CBFB Uncharacterized protein, Gallus gallus [F1NQP4]

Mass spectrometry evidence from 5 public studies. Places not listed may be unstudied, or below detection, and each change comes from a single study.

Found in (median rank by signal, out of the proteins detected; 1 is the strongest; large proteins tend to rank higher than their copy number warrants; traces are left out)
chondrogenic micromass culture; no. 1700 of 5900 (1 study)
DT40 cells; no. 2400 of 5100 (2 studies, 2200 to 2600)
midbrain; no. 2900 of 5800 (1 study)

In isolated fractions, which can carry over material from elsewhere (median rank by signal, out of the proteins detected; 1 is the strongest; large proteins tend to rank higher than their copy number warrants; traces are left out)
DT40 cells, chromatin; no. 1200 of 5700 (1 study)

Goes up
day 15 vs day 1 of chondrogenic culture — chondrogenic micromass cultures from chicken embryonic limb bud chondroprogenitor cells — 1.9-fold (n=3)
day 6 vs day 1 of chondrogenic culture — chondrogenic micromass cultures from chicken embryonic limb bud chondroprogenitor cells — 1.9-fold (n=3)

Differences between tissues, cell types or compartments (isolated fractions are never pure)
migrasomes (collagen) vs cell body — Gallus gallus embryo cells — 1.6-fold lower (n=3)
migrasomes (trypsin) vs cell body — Gallus gallus embryo cells — 1.8-fold lower (n=2)